== Arabidopsis thaliana At2g34310 (Uncharacterized protein) [AT2G34310] ==

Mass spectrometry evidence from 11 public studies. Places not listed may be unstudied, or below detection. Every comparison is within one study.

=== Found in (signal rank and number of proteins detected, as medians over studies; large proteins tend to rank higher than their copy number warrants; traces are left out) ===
leaf epidermis | rank 1400 of 3700 (1 study)
leaf epidermis (Arabidopsis thaliana with Fusarium graminearum) | rank 1700 of 3600 (1 study)
leaf | rank 1700 of 3100 (3 studies, 1600 to 2400)
seedling | rank 2400 of 5400 (4 studies, 2000 to 4400)
whole plant | rank 2400 of 4600 (3 studies, 1600 to 2700)
seed | rank 4600 of 7800 (1 study)